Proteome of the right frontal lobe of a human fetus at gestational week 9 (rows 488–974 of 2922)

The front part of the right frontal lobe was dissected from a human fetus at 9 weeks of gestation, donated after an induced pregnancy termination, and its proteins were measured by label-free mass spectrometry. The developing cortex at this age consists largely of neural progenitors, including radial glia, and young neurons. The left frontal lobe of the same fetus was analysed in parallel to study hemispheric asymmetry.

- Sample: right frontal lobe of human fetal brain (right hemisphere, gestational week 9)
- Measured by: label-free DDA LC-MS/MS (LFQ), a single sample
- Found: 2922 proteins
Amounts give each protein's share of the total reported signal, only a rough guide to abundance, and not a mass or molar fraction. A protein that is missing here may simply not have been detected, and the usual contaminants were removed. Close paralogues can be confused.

gene name	name	abundance (%)
DARS1	Aspartate--tRNA ligase, cytoplasmic	0.034
PSMB5	Proteasome subunit beta type-5	0.034
RAB14	Ras-related protein Rab-14	0.034
PRKDC	DNA-dependent protein kinase catalytic subunit	0.034
ARF4	ADP-ribosylation factor 4	0.034
TUBA1B/TUBA4A	Tubulin alpha-1B chain	0.034
ITIH2	Inter-alpha-trypsin inhibitor heavy chain H2	0.034
CAPZA2	F-actin-capping protein subunit alpha-2	0.034
RPL31	Large ribosomal subunit protein eL31	0.034
CYB5R3	NADH-cytochrome b5 reductase 3	0.034
ACOT7	Cytosolic acyl coenzyme A thioester hydrolase	0.034
GPI	Glucose-6-phosphate isomerase	0.034
DUT	Deoxyuridine 5'-triphosphate nucleotidohydrolase, mitochondrial	0.034
PFKM	ATP-dependent 6-phosphofructokinase, muscle type	0.034
SRP14	Signal recognition particle 14 kDa protein	0.034
RPA2	Replication protein A 32 kDa subunit	0.034
PSMB1	Proteasome subunit beta type-1	0.034
SMAP	Small acidic protein	0.034
FGFBP3	Fibroblast growth factor-binding protein 3	0.033
FHL1	Four and a half LIM domains protein 1	0.033
PRDX3	Thioredoxin-dependent peroxide reductase, mitochondrial	0.033
ELAVL3	ELAV-like protein 3	0.033
HMGN1	Non-histone chromosomal protein HMG-14	0.033
DCTN2	Dynactin subunit 2	0.033
GTF2I	General transcription factor II-I	0.033
MCM5	DNA replication licensing factor MCM5	0.033
MCM7	DNA replication licensing factor MCM7	0.033
FDPS	Farnesyl pyrophosphate synthase	0.033
DYNC1I2	Cytoplasmic dynein 1 intermediate chain 2	0.033
TNPO1	Transportin-1	0.033
CTBP1	C-terminal-binding protein 1	0.033
EIF1	Eukaryotic translation initiation factor 1	0.033
SGTA	Small glutamine-rich tetratricopeptide repeat-containing protein alpha	0.033
ATP5PO	ATP synthase peripheral stalk subunit OSCP, mitochondrial	0.032
CNN3	Calponin-3	0.032
SFXN1	Sideroflexin-1	0.032
PSAT1	Phosphoserine aminotransferase	0.032
SLC25A5	ADP/ATP translocase 2	0.032
ATP2A2	Sarcoplasmic/endoplasmic reticulum calcium ATPase 2	0.032
PGD	6-phosphogluconate dehydrogenase, decarboxylating	0.032
NARS1	Asparagine--tRNA ligase, cytoplasmic	0.032
PGRMC1	Membrane-associated progesterone receptor component 1	0.032
RPL10	Large ribosomal subunit protein uL16	0.032
TBC1D13	TBC1 domain family member 13	0.032
CTBP2	C-terminal-binding protein 2	0.032
RPL13A	Large ribosomal subunit protein uL13	0.031
TSN	Translin	0.031
RPS20	Small ribosomal subunit protein uS10	0.031
HP1BP3	Heterochromatin protein 1-binding protein 3	0.031
ECI1	Enoyl-CoA delta isomerase 1, mitochondrial	0.031
SPTBN2	Spectrin beta chain, non-erythrocytic 2	0.031
ELOB	Elongin-B	0.031
SNRPD1	Small nuclear ribonucleoprotein Sm D1	0.031
RCC2	Protein RCC2	0.031
GOT2	Aspartate aminotransferase, mitochondrial	0.031
GSTM2	Glutathione S-transferase Mu 2	0.031
RPL36A	Large ribosomal subunit protein eL42	0.031
MDK	Midkine	0.031
ACAT2	Acetyl-CoA acetyltransferase, cytosolic	0.031
EIF4H	Eukaryotic translation initiation factor 4H	0.031
VAMP2	Vesicle-associated membrane protein 2	0.031
ADD1	Alpha-adducin	0.031
SF1	Splicing factor 1	0.031
ESD	S-formylglutathione hydrolase	0.031
TUBB6	Tubulin beta-6 chain	0.031
RPS27	Small ribosomal subunit protein eS27	0.031
ACP1	Low molecular weight phosphotyrosine protein phosphatase	0.031
CSRP2	Cysteine and glycine-rich protein 2	0.03
HSD17B10	3-hydroxyacyl-CoA dehydrogenase type-2	0.03
DCTN1	Dynactin subunit 1	0.03
UFM1	Ubiquitin-fold modifier 1	0.03
CRKL	Crk-like protein	0.03
RPS15A	Small ribosomal subunit protein uS8	0.03
UBE2I	SUMO-conjugating enzyme UBC9	0.03
EWSR1	RNA-binding protein EWS	0.03
SRSF3	Serine/arginine-rich splicing factor 3	0.03
COL6A3	Collagen alpha-3(VI) chain	0.03
PAK2	Serine/threonine-protein kinase PAK 2	0.03
RPN1	Dolichyl-diphosphooligosaccharide--protein glycosyltransferase subunit 1	0.03
LBR	Delta(14)-sterol reductase LBR	0.03
LRRC47	Leucine-rich repeat-containing protein 47	0.03
GSPT1	Eukaryotic peptide chain release factor GTP-binding subunit ERF3A	0.03
PSMD2	26S proteasome non-ATPase regulatory subunit 2	0.03
PDCD5	Programmed cell death protein 5	0.029
TPT1	Translationally-controlled tumor protein	0.029
COPB2	Coatomer subunit beta'	0.029
NDUFA4	Cytochrome c oxidase subunit NDUFA4	0.029
RPA1	Replication protein A 70 kDa DNA-binding subunit	0.029
SRSF9	Serine/arginine-rich splicing factor 9	0.029
RDX	Radixin	0.029
CCT5	T-complex protein 1 subunit epsilon	0.029
RPL35A	Large ribosomal subunit protein eL33	0.029
DYNLRB1/DYNLRB2	Dynein light chain roadblock-type 1	0.029
API5	Apoptosis inhibitor 5	0.029
FEN1	Flap endonuclease 1	0.029
DDX6	Probable ATP-dependent RNA helicase DDX6	0.028
PYGB	Glycogen phosphorylase, brain form	0.028
EIF3G	Eukaryotic translation initiation factor 3 subunit G	0.028
PUF60	Poly(U)-binding-splicing factor PUF60	0.028
COX5B	Cytochrome c oxidase subunit 5B, mitochondrial	0.028
WDR1	WD repeat-containing protein 1	0.028
SF3B1	Splicing factor 3B subunit 1	0.028
PSMA4	Proteasome subunit alpha type-4	0.028
MEX3D	RNA-binding protein MEX3D	0.028
EIF2S3/EIF2S3B	Eukaryotic translation initiation factor 2 subunit 3	0.028
HINT1	Adenosine 5'-monophosphoramidase HINT1	0.028
RPS7	Small ribosomal subunit protein eS7	0.028
PLCB1	1-phosphatidylinositol 4,5-bisphosphate phosphodiesterase beta-1	0.028
RPL26	Large ribosomal subunit protein uL24	0.028
UQCRC1	Cytochrome b-c1 complex subunit 1, mitochondrial	0.028
PSPC1	Paraspeckle component 1	0.028
COTL1	Coactosin-like protein	0.028
RUVBL2	RuvB-like 2	0.028
REEP5	Receptor expression-enhancing protein 5	0.028
FAM98B	Protein FAM98B	0.028
RUVBL1	RuvB-like 1	0.028
NUDT21	Cleavage and polyadenylation specificity factor subunit 5	0.028
RUFY3	Protein RUFY3	0.028
GSN	Gelsolin	0.028
SORD	Sorbitol dehydrogenase	0.028
CDC37	Hsp90 co-chaperone Cdc37	0.027
JPT2	Jupiter microtubule associated homolog 2	0.027
EIF4B	Eukaryotic translation initiation factor 4B	0.027
PPP2CA	Serine/threonine-protein phosphatase 2A catalytic subunit alpha isoform	0.027
SNRNP70	U1 small nuclear ribonucleoprotein 70 kDa	0.027
GPC1	Glypican-1	0.027
MACROH2A2	Core histone macro-H2A.2	0.027
SUPT16H	FACT complex subunit SPT16	0.027
SRSF7	Serine/arginine-rich splicing factor 7	0.027
DDX5	Probable ATP-dependent RNA helicase DDX5	0.027
SAE1	SUMO-activating enzyme subunit 1	0.027
ACO2	Aconitate hydratase, mitochondrial	0.027
HNRNPAB	Heterogeneous nuclear ribonucleoprotein A/B	0.027
MAGOH	Protein mago nashi homolog	0.027
TRA2B	Transformer-2 protein homolog beta	0.027
ATOX1	Copper transport protein ATOX1	0.027
RTCB	RNA-splicing ligase RtcB homolog	0.027
UBE2D3	Ubiquitin-conjugating enzyme E2 D3	0.027
UBXN1	UBX domain-containing protein 1	0.027
UBA2	SUMO-activating enzyme subunit 2	0.027
VCAN	Versican core protein	0.027
NLGN4X/NLGN4Y	Neuroligin-4, X-linked	0.027
SMARCA4	SWI/SNF-related matrix-associated actin-dependent regulator of chromatin subfamily A member 4	0.027
RPN2	Dolichyl-diphosphooligosaccharide--protein glycosyltransferase subunit 2	0.027
ACTL6A	Actin-like protein 6A	0.027
EIF6	Eukaryotic translation initiation factor 6	0.026
EIF3M	Eukaryotic translation initiation factor 3 subunit M	0.026
FH	Fumarate hydratase, mitochondrial	0.026
SKP1	S-phase kinase-associated protein 1	0.026
PSMA1	Proteasome subunit alpha type-1	0.026
NUCKS1	Nuclear ubiquitous casein and cyclin-dependent kinase substrate 1	0.026
DDAH1	N(G),N(G)-dimethylarginine dimethylaminohydrolase 1	0.026
PSIP1	PC4 and SFRS1-interacting protein	0.026
LSM2	U6 snRNA-associated Sm-like protein LSm2	0.026
PSAP	Prosaposin	0.026
ATP5PD	ATP synthase peripheral stalk subunit d, mitochondrial	0.026
SARS1	Serine--tRNA ligase, cytoplasmic	0.026
PFDN5	Prefoldin subunit 5	0.026
U2AF2	Splicing factor U2AF 65 kDa subunit	0.026
DPYSL4	Dihydropyrimidinase-related protein 4	0.026
PSMB4	Proteasome subunit beta type-4	0.026
CHD7/CHD9	Chromodomain-helicase-DNA-binding protein 7	0.026
SMC3	Structural maintenance of chromosomes protein 3	0.026
HNRNPUL1	Heterogeneous nuclear ribonucleoprotein U-like protein 1	0.026
CS	Citrate synthase, mitochondrial	0.026
PCMT1	Protein-L-isoaspartate(D-aspartate) O-methyltransferase	0.026
VAT1	Synaptic vesicle membrane protein VAT-1 homolog	0.026
PFKL	ATP-dependent 6-phosphofructokinase, liver type	0.026
RBM14	RNA-binding protein 14	0.025
RCN1	Reticulocalbin-1	0.025
RALA	Ras-related protein Ral-A	0.025
RRM1	Ribonucleoside-diphosphate reductase large subunit	0.025
NFIB	Nuclear factor 1 B-type	0.025
SND1	Staphylococcal nuclease domain-containing protein 1	0.025
EIF3K	Eukaryotic translation initiation factor 3 subunit K	0.025
U2AF1/U2AF1L4	Splicing factor U2AF 35 kDa subunit	0.025
SMARCC2	SWI/SNF complex subunit SMARCC2	0.025
EIF3I	Eukaryotic translation initiation factor 3 subunit I	0.025
XPO1	Exportin-1	0.025
COL4A1	Collagen alpha-1(IV) chain	0.025
SF3A1	Splicing factor 3A subunit 1	0.025
HSPH1	Heat shock protein 105 kDa	0.025
VCL	Vinculin	0.025
DDB1	DNA damage-binding protein 1	0.025
PSMD4	26S proteasome non-ATPase regulatory subunit 4	0.025
DDX23	Probable ATP-dependent RNA helicase DDX23	0.025
PLEC	Plectin	0.025
RPL6	Large ribosomal subunit protein eL6	0.025
LUC7L2	Putative RNA-binding protein Luc7-like 2	0.025
SRI	Sorcin	0.025
SEC61B	Protein transport protein Sec61 subunit beta	0.025
PSMB7	Proteasome subunit beta type-7	0.025
EXOC5	Exocyst complex component 5	0.025
RPS6KA3	Ribosomal protein S6 kinase alpha-3	0.024
DCTN4	Dynactin subunit 4	0.024
CPNE3	Copine-3	0.024
HDGFL2	Hepatoma-derived growth factor-related protein 2	0.024
TRIR	Telomerase RNA component interacting RNase	0.024
ACAT1	Acetyl-CoA acetyltransferase, mitochondrial	0.024
VPS35	Vacuolar protein sorting-associated protein 35	0.024
NAPA	Alpha-soluble NSF attachment protein	0.024
SOX3	Transcription factor SOX-3	0.024
SNRNP200	U5 small nuclear ribonucleoprotein 200 kDa helicase	0.024
STRAP	Serine-threonine kinase receptor-associated protein	0.024
EPB41L3	Band 4.1-like protein 3	0.024
ATP5PF	ATP synthase peripheral stalk subunit F6, mitochondrial	0.024
DYNLL2	Dynein light chain 2, cytoplasmic	0.024
ELOC	Elongin-C	0.024
FKBP3	Peptidyl-prolyl cis-trans isomerase FKBP3	0.024
GMPS	GMP synthase [glutamine-hydrolyzing]	0.024
IPO7	Importin-7	0.024
SLC2A1	Solute carrier family 2, facilitated glucose transporter member 1	0.024
GSK3B	Glycogen synthase kinase-3 beta	0.024
LRPPRC	Leucine-rich PPR motif-containing protein, mitochondrial	0.024
IRGQ	Immunity-related GTPase family Q protein	0.024
COX6B1	Cytochrome c oxidase subunit 6B1	0.024
HSPG2	Basement membrane-specific heparan sulfate proteoglycan core protein	0.024
PFDN2	Prefoldin subunit 2	0.023
NOVA2	RNA-binding protein Nova-2	0.023
FLII	Protein flightless-1 homolog	0.023
DDX3X	ATP-dependent RNA helicase DDX3X	0.023
HMGCS1	Hydroxymethylglutaryl-CoA synthase, cytoplasmic	0.023
SNRPF	Small nuclear ribonucleoprotein F	0.023
GNAS	Guanine nucleotide-binding protein G(s) subunit alpha isoforms XLas	0.023
TOP2B	DNA topoisomerase 2-beta	0.023
SSRP1	FACT complex subunit SSRP1	0.023
RTRAF	RNA transcription, translation and transport factor protein	0.023
ACAA2	3-ketoacyl-CoA thiolase, mitochondrial	0.023
MTA2	Metastasis-associated protein MTA2	0.023
TLN1	Talin-1	0.023
HUWE1	E3 ubiquitin-protein ligase HUWE1	0.023
IMMT	MICOS complex subunit MIC60	0.023
CBS	Cystathionine beta-synthase	0.023
AK1	Adenylate kinase isoenzyme 1	0.023
PGLS	6-phosphogluconolactonase	0.023
SNRPC	U1 small nuclear ribonucleoprotein C	0.022
IPO9	Importin-9	0.022
NPEPPS	Puromycin-sensitive aminopeptidase	0.022
ACTN1	Alpha-actinin-1	0.022
RAP1B/RAP1BL	Ras-related protein Rap-1b	0.022
ATP5F1C	ATP synthase F(1) complex subunit gamma, mitochondrial	0.022
PGM1	Phosphoglucomutase-1	0.022
CDH2	Cadherin-2	0.022
GGCT	Gamma-glutamylcyclotransferase	0.022
PSMD3	26S proteasome non-ATPase regulatory subunit 3	0.022
PABPN1	Polyadenylate-binding protein 2	0.022
SRRT	Serrate RNA effector molecule homolog	0.022
PRXL2A	Peroxiredoxin-like 2A	0.022
RBM4	RNA-binding protein 4	0.022
BSG	Basigin	0.022
TMED2	Transmembrane emp24 domain-containing protein 2	0.022
CBR1	Carbonyl reductase [NADPH] 1	0.022
SRP68	Signal recognition particle subunit SRP68	0.022
EDF1	Endothelial differentiation-related factor 1	0.022
GATD3	Glutamine amidotransferase-like class 1 domain-containing protein 3, mitochondrial	0.022
PRKACB	cAMP-dependent protein kinase catalytic subunit beta	0.022
PRPF8	Pre-mRNA-processing-splicing factor 8	0.022
EFNB1	Ephrin-B1	0.022
RBM8A	RNA-binding protein 8A	0.022
C1QBP	Complement component 1 Q subcomponent-binding protein, mitochondrial	0.022
GNG4	Guanine nucleotide-binding protein G(I)/G(S)/G(O) subunit gamma-4	0.022
A2M	Alpha-2-macroglobulin	0.022
PSPH	Phosphoserine phosphatase	0.022
GLUD1/GLUD2	Glutamate dehydrogenase 1, mitochondrial	0.022
FGG	Fibrinogen gamma chain	0.022
ERP29	Endoplasmic reticulum resident protein 29	0.022
DTD1	D-aminoacyl-tRNA deacylase 1	0.021
RPS9	Small ribosomal subunit protein uS4	0.021
ATXN10	Ataxin-10	0.021
VARS1	Valine--tRNA ligase	0.021
PREP	Prolyl endopeptidase	0.021
GPSM1	G-protein-signaling modulator 1	0.021
SNU13	NHP2-like protein 1	0.021
HNRNPH2	Heterogeneous nuclear ribonucleoprotein H2	0.021
SOX2	Transcription factor SOX-2	0.021
NHERF2	Na(+)/H(+) exchange regulatory cofactor NHE-RF2	0.021
UQCRB	Cytochrome b-c1 complex subunit 7	0.021
GLRX3	Glutaredoxin-3	0.021
RPS15	Small ribosomal subunit protein uS19	0.021
NUDT5	ADP-sugar pyrophosphatase	0.021
IGHG1	Immunoglobulin gamma-1 heavy chain	0.021
RAB8B	Ras-related protein Rab-8B	0.021
SNX2	Sorting nexin-2	0.021
RPL21	Large ribosomal subunit protein eL21	0.021
PSMD6	26S proteasome non-ATPase regulatory subunit 6	0.021
PPP1R14B	Protein phosphatase 1 regulatory subunit 14B	0.021
PSMA3	Proteasome subunit alpha type-3	0.021
RAB18	Ras-related protein Rab-18	0.021
BZW1	eIF5-mimic protein 2	0.021
IDI1	Isopentenyl-diphosphate Delta-isomerase 1	0.021
PSMB2	Proteasome subunit beta type-2	0.021
RBM39	RNA-binding protein 39	0.021
MAP1LC3B/MAP1LC3B2	Microtubule-associated protein 1 light chain 3 beta	0.021
SEPTIN6	Septin-6	0.021
GRHPR	Glyoxylate reductase/hydroxypyruvate reductase	0.021
PRPS1	Ribose-phosphate pyrophosphokinase 1	0.021
VTA1	Vacuolar protein sorting-associated protein VTA1 homolog	0.021
CHMP4B	Charged multivesicular body protein 4b	0.021
IGKC	Immunoglobulin kappa constant	0.021
COPZ1	Coatomer subunit zeta-1	0.021
KPNA4	Importin subunit alpha-3	0.021
SRRM2	Serine/arginine repetitive matrix protein 2	0.021
H1-1	Histone H1.1	0.021
PLIN3	Perilipin-3	0.021
KTN1	Kinectin	0.021
DYNLT1	Dynein light chain Tctex-type 1	0.021
NUBP2	Cytosolic Fe-S cluster assembly factor NUBP2	0.02
KARS1	Lysine--tRNA ligase	0.02
CYRIB	CYFIP-related Rac1 interactor B	0.02
SNRPA	U1 small nuclear ribonucleoprotein A	0.02
CYFIP1	Cytoplasmic FMR1-interacting protein 1	0.02
LZTFL1	Leucine zipper transcription factor-like protein 1	0.02
CCAR2	Cell cycle and apoptosis regulator protein 2	0.02
PSMD13	26S proteasome non-ATPase regulatory subunit 13	0.02
HCFC1	Host cell factor 1	0.02
PSMC2	26S proteasome regulatory subunit 7	0.02
SHMT2	Serine hydroxymethyltransferase, mitochondrial	0.02
ZNF428	Zinc finger protein 428	0.02
PSMC3	26S proteasome regulatory subunit 6A	0.02
RPL28	Large ribosomal subunit protein eL28	0.02
PSMC1	26S proteasome regulatory subunit 4	0.02
UBE2K	Ubiquitin-conjugating enzyme E2 K	0.02
FKBP2	Peptidyl-prolyl cis-trans isomerase FKBP2	0.02
ENAH	Protein enabled homolog	0.02
RAB3A	Ras-related protein Rab-3A	0.02
CNRIP1	CB1 cannabinoid receptor-interacting protein 1	0.02
EIF3J	Eukaryotic translation initiation factor 3 subunit J	0.02
ATP5F1D	ATP synthase F(1) complex subunit delta, mitochondrial	0.02
ASRGL1	Isoaspartyl peptidase/L-asparaginase	0.02
CALD1	Caldesmon	0.02
FGB	Fibrinogen beta chain	0.02
CDK1	Cyclin-dependent kinase 1	0.02
CLTA	Clathrin light chain A	0.02
COPB1	Coatomer subunit beta	0.02
ANP32B	Acidic leucine-rich nuclear phosphoprotein 32 family member B	0.02
RBX1	E3 ubiquitin-protein ligase RBX1	0.02
GCSH	Glycine cleavage system H protein, mitochondrial	0.02
ITPA	Inosine triphosphate pyrophosphatase	0.02
PSMD1	26S proteasome non-ATPase regulatory subunit 1	0.02
NNT	NAD(P) transhydrogenase, mitochondrial	0.02
SEC13	Protein SEC13 homolog	0.02
LSM4	U6 snRNA-associated Sm-like protein LSm4	0.02
GNAI3	Guanine nucleotide-binding protein G(i) subunit alpha-3	0.02
MYEF2	Myelin expression factor 2	0.019
PPP1CB	Serine/threonine-protein phosphatase PP1-beta catalytic subunit	0.019
ITGB1	Integrin beta-1	0.019
ANP32E	Acidic leucine-rich nuclear phosphoprotein 32 family member E	0.019
CKAP4	Cytoskeleton-associated protein 4	0.019
RANGAP1	Ran GTPase-activating protein 1	0.019
GPC2	Glypican-2	0.019
RPL14	Large ribosomal subunit protein eL14	0.019
SF3A3	Splicing factor 3A subunit 3	0.019
TP53BP1	TP53-binding protein 1	0.019
SLC25A11	Mitochondrial 2-oxoglutarate/malate carrier protein	0.019
KIF5B	Kinesin-1 heavy chain	0.019
ZBTB18	Zinc finger and BTB domain-containing protein 18	0.019
ATP5ME	ATP synthase F(0) complex subunit e, mitochondrial	0.019
ATP6V1B2	V-type proton ATPase subunit B, brain isoform	0.019
EIF4A2	Eukaryotic initiation factor 4A-II	0.019
DYNC1LI2	Cytoplasmic dynein 1 light intermediate chain 2	0.019
VPS28	Vacuolar protein sorting-associated protein 28 homolog	0.019
PITPNB	Phosphatidylinositol transfer protein beta isoform	0.019
STX7	Syntaxin-7	0.019
RPL18	Large ribosomal subunit protein eL18	0.019
MSH6	DNA mismatch repair protein Msh6	0.019
MAT2B	Methionine adenosyltransferase 2 subunit beta	0.019
RIDA	2-iminobutanoate/2-iminopropanoate deaminase	0.019
UBE2M	NEDD8-conjugating enzyme Ubc12	0.019
NDUFS1	NADH-ubiquinone oxidoreductase 75 kDa subunit, mitochondrial	0.019
DHX15	ATP-dependent RNA helicase DHX15	0.019
BCCIP	BRCA2 and CDKN1A-interacting protein	0.019
GMFB	Glia maturation factor beta	0.019
DNMT1	DNA (cytosine-5)-methyltransferase 1	0.019
UBE2V1	Ubiquitin-conjugating enzyme E2 variant 1	0.019
DAD1	Dolichyl-diphosphooligosaccharide--protein glycosyltransferase subunit DAD1	0.019
CIRBP	Cold-inducible RNA-binding protein	0.019
CALU	Calumenin	0.019
CTNND1	Catenin delta-1	0.019
QDPR	Dihydropteridine reductase	0.019
RCC1	Regulator of chromosome condensation	0.019
THRAP3	Thyroid hormone receptor-associated protein 3	0.019
FDXR	NADPH:adrenodoxin oxidoreductase, mitochondrial	0.019
UQCRH	Cytochrome b-c1 complex subunit 6, mitochondrial	0.019
TAGLN3	Transgelin-3	0.019
IQGAP1	Ras GTPase-activating-like protein IQGAP1	0.019
TXNDC17	Thioredoxin domain-containing protein 17	0.019
ARPC2	Actin-related protein 2/3 complex subunit 2	0.019
SLK	STE20-like serine/threonine-protein kinase	0.019
UBQLN2	Ubiquilin-2	0.019
RTN3	Reticulon-3	0.018
HAT1	Histone acetyltransferase type B catalytic subunit	0.018
UGDH	UDP-glucose 6-dehydrogenase	0.018
SLC3A2	Amino acid transporter heavy chain SLC3A2	0.018
GRWD1	Glutamate-rich WD repeat-containing protein 1	0.018
SMC4	Structural maintenance of chromosomes protein 4	0.018
MSI1	RNA-binding protein Musashi homolog 1	0.018
CHMP1B	Charged multivesicular body protein 1b	0.018
CSDE1	Cold shock domain-containing protein E1	0.018
PSMC6	26S proteasome regulatory subunit 10B	0.018
QKI	KH domain-containing RNA-binding protein QKI	0.018
AGT	Angiotensinogen	0.018
EIF3A	Eukaryotic translation initiation factor 3 subunit A	0.018
SLIRP	SRA stem-loop-interacting RNA-binding protein, mitochondrial	0.018
COX5A	Cytochrome c oxidase subunit 5A, mitochondrial	0.018
PDAP1	28 kDa heat- and acid-stable phosphoprotein	0.018
CTTN	Src substrate cortactin	0.018
UQCRFS1/UQCRFS1P1	Cytochrome b-c1 complex subunit Rieske, mitochondrial	0.018
LANCL1	Glutathione S-transferase LANCL1	0.018
MAPK1	Mitogen-activated protein kinase 1	0.018
POLDIP3	Polymerase delta-interacting protein 3	0.018
RBBP7	Histone-binding protein RBBP7	0.018
GOT1	Aspartate aminotransferase, cytoplasmic	0.018
MAPRE2	Microtubule-associated protein RP/EB family member 2	0.018
GNPDA1	Glucosamine-6-phosphate deaminase 1	0.018
CAMK2D	Calcium/calmodulin-dependent protein kinase type II subunit delta	0.018
GIT1	ARF GTPase-activating protein GIT1	0.018
SNCA	Alpha-synuclein	0.018
PSMD11	26S proteasome non-ATPase regulatory subunit 11	0.018
SPC24	Kinetochore protein Spc24	0.018
CSNK2B	Casein kinase II subunit beta	0.018
VBP1	Prefoldin subunit 3	0.018
CXADR	Coxsackievirus and adenovirus receptor	0.018
HYOU1	Hypoxia up-regulated protein 1	0.018
APMAP	Adipocyte plasma membrane-associated protein	0.018
COPA	Coatomer subunit alpha	0.018
DBNL	Drebrin-like protein	0.018
SMC1A	Structural maintenance of chromosomes protein 1A	0.018
ALDH9A1	4-trimethylaminobutyraldehyde dehydrogenase	0.018
EPRS1	Bifunctional glutamate/proline--tRNA ligase	0.018
EIF1AX	Eukaryotic translation initiation factor 1A, X-chromosomal	0.018
LRRC59	Leucine-rich repeat-containing protein 59	0.018
RAB10	Ras-related protein Rab-10	0.018
ACLY	ATP-citrate synthase	0.017
FBLN1	Fibulin-1	0.017
CUL3	Cullin-3	0.017
ARPC1A	Actin-related protein 2/3 complex subunit 1A	0.017
OLA1	Obg-like ATPase 1	0.017
PEA15	Astrocytic phosphoprotein PEA-15	0.017
KPNA2	Importin subunit alpha-1	0.017
RARS1	Arginine--tRNA ligase, cytoplasmic	0.017
SF3B4	Splicing factor 3B subunit 4	0.017
SNCB	Beta-synuclein	0.017
PPIL1	Peptidyl-prolyl cis-trans isomerase-like 1	0.017
RPL27A	Large ribosomal subunit protein uL15	0.017
ATAT1	Alpha-tubulin N-acetyltransferase 1	0.017
USP47	Ubiquitin carboxyl-terminal hydrolase 47	0.017
LARS1	Leucine--tRNA ligase, cytoplasmic	0.017
FLNB	Filamin-B	0.017
LUM	Lumican	0.017
RAB8A	Ras-related protein Rab-8A	0.017
MSH2	DNA mismatch repair protein Msh2	0.017
AP2A1	AP-2 complex subunit alpha-1	0.017
EIF3L	Eukaryotic translation initiation factor 3 subunit L	0.017
NDRG3	Protein NDRG3	0.017
LGALS3BP	Galectin-3-binding protein	0.017
EIF3H	Eukaryotic translation initiation factor 3 subunit H	0.017
FERMT2	Fermitin family homolog 2	0.017
PDCD6IP	Programmed cell death 6-interacting protein	0.017
EIF3D	Eukaryotic translation initiation factor 3 subunit D	0.017
PSMD12	26S proteasome non-ATPase regulatory subunit 12	0.017
RAB1B	Ras-related protein Rab-1B	0.017
SNX6	Sorting nexin-6	0.017
NIPSNAP1	Protein NipSnap homolog 1	0.017
TRAP1	Heat shock protein 75 kDa, mitochondrial	0.017
ECHS1	Enoyl-CoA hydratase, mitochondrial	0.017
CREB1	Cyclic AMP-responsive element-binding protein 1	0.017
SMS	Spermine synthase	0.017
PPP1CC	Serine/threonine-protein phosphatase PP1-gamma catalytic subunit	0.017
ATP1A1	Sodium/potassium-transporting ATPase subunit alpha-1	0.017
RPS27L	Ribosomal protein eS27-like	0.017
RO60	RNA-binding protein RO60	0.017
SH3BGRL3	SH3 domain-binding glutamic acid-rich-like protein 3	0.017
PFDN6	Prefoldin subunit 6	0.017
PIN1	Peptidyl-prolyl cis-trans isomerase NIMA-interacting 1	0.017
CORO1A	Coronin-1A	0.017
SELENOH	Selenoprotein H	0.017
ATP6V1G1	V-type proton ATPase subunit G 1	0.017
EIF3C/EIF3CL	Eukaryotic translation initiation factor 3 subunit C	0.017
SLC25A24	Mitochondrial adenyl nucleotide antiporter SLC25A24	0.017
PDHA1	Pyruvate dehydrogenase E1 component subunit alpha, somatic form, mitochondrial	0.017
CHERP	Calcium homeostasis endoplasmic reticulum protein	0.017
BCLAF1	Bcl-2-associated transcription factor 1	0.017
GORASP2	Golgi reassembly-stacking protein 2	0.017
GEMIN5	Gem-associated protein 5	0.016
AKR7A2	Aflatoxin B1 aldehyde reductase member 2	0.016
ARGLU1	Arginine and glutamate-rich protein 1	0.016
ATIC	Bifunctional purine biosynthesis protein ATIC	0.016